## Glycine max LOC100814521 – Delta(24)-sterol reductase

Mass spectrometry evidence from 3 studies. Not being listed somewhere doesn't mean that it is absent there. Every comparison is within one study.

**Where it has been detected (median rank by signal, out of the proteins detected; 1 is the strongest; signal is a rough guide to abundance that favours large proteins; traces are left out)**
root | rank 2100 of 5500 (1 study)
leaf | rank 2200 of 4500 (2 studies, 840 to 3500)

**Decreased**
flooding (2 days) vs non-flooded, in wild type [roots including hypocotyl of 4-day-old soybean seedlings, cultivar Enrei]: 1.9× (n=3)
flooding (2 days) vs non-flooded, in mutant line [roots including hypocotyl of 4-day-old soybean seedlings, flooding-tolerant mutant line]: 1.8× (n=3)